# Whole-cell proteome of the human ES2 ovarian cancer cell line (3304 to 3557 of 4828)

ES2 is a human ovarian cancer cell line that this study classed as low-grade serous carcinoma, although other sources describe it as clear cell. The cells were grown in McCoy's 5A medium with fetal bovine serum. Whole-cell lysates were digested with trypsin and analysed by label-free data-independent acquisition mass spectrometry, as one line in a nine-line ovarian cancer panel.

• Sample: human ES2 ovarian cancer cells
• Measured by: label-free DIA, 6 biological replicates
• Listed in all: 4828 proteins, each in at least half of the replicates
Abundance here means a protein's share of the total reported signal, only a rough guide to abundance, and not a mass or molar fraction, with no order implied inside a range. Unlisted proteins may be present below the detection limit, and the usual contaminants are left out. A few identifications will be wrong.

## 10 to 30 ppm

• AATF
• ABHD11
• ABI2
• ABR
• ABRACL
• ACBD6
• ACOT8
• ACTR10
• ADAM17
• AKT2
• ANAPC1
• ANAPC2
• AP1S2
• ARFIP1
• ARGLU1
• ARL6IP6
• ARMC9
• ATP5PF
• BCL10
• BCL2L13
• BDH1
• BDH2
• BID
• BLK
• BRK1
• C8orf33
• CAMK2G
• CBS
• CCNH
• CDH13
• CDH2
• CDK5
• CHAC2
• CHD1
• CHM
• CHMP2B
• CIAO2A
• CLIC5
• CNOT9
• COG7
• COMMD10
• COX15
• CPAP
• CRLF3
• CSTF2T
• CUSTOS
• CWC15
• CWC27
• CYB5R1
• CYB5R4
• DBR1
• DCAKD
• DDX41
• DDX52
• DENND10
• DERA
• DHX38
• DHX8
• DIP2B
• DLGAP5
• DNAJB12
• DPM3
• DSN1
• EDRF1
• ERG28
• ERMP1
• EXOC1
• EXOSC1
• EXOSC5
• FAM20B
• FAR2
• FCF1
• FMR1
• FNBP1L
• FOXK2
• FPGS
• GADD45GIP1
• GATD3
• GDAP2
• GGPS1
• GNAI1
• GNB4
• GOLM1
• GOLPH3
• GPRC5A
• GRB10
• GTF2H2/GTF2H2C
• GTF3C2
• GTF3C3
• GTPBP10
• GTSE1
• GUF1
• HDHD5
• HMGN5
• HSDL1
• HSF1
• HTT
• IKBKB
• INTS6
• IST1
• JAGN1
• KANK2
• KDM3B
• KIAA0930
• KIF14
• LDLR
• LEO1
• LPCAT1
• LRRC57
• MAP4K5
• MAP7D1
• MBIP
• MED17
• MED23
• METTL3
• MGAT1
• MKRN2
• MLF2
• MMADHC
• MOCOS
• MPI
• MRPL4
• MRPS15
• MRPS9
• MSI2
• MTA1
• MTCL1
• MTFP1
• MTIF2
• MTMR12
• NAA20
• NCBP3
• NFS1
• NFYC
• NGDN
• NME3
• NMI
• NOTCH2
• NT5C3A
• NTPCR
• NUB1
• NUCB2
• NUDT1
• NUDT9
• NUFIP2
• ORC5
• OSBPL11
• OSGEPL1
• OVCA2
• P4HA2
• PAK4
• PCCB
• PDHX
• PDK1
• PDXDC1
• PHIP
• PHLDA1
• PKN1
• PNISR
• POGLUT3
• POLR2C
• POMP
• PPFIA4/PPFIA1
• PPL
• PPM1A
• PPP1R10
• PRC1
• PRCC
• PRKAA2/PRKAA1
• PRKACB
• PRKCD
• QTRT2
• RABGAP1L
• RBBP6
• RBM15
• REPS1
• REXO4
• RGS20
• RHOT2
• RNASEH2B
• RNF181
• RNF20
• RNF40
• RPP38
• RPTOR
• RRAGC
• RRP8
• RSF1
• RUFY1
• RUSF1
• RWDD1
• SCAF4
• SDF4
• SFXN3
• SFXN4
• SH3PXD2B
• SKA3
• SLC12A2
• SLC12A4
• SLC16A1
• SMARCAD1
• SMARCD2
• SNRPC
• SNUPN
• SQSTM1
• SRA1
• SRBD1
• STAT5B
• STK26
• STX5
• STX6
• SYNJ2BP
• TBC1D4
• TBC1D9B
• TDP1
• TDP2
• TEX264
• THNSL1
• THOC5
• TIGAR
• TLN2
• TM9SF1
• TMED1
• TMEM147
• TOM1L1
• TP53
• TRAF6
• TRAPPC5
• TRIM32
• TRIM33
• TRMT2A
• TSPYL1
• TST
• UBASH3B
• UBQLN4
• UBR1
• UBR7
• UFSP2
• UTP11
• UTP23
• VARS2
• VCPIP1
• VPS11
• VPS28
• VPS33A
• WDR44
• WDR46
• WDR54
• YIPF5
• YY1
• ZCCHC3
• ZFC3H1
• ZNF593
• ZWILCH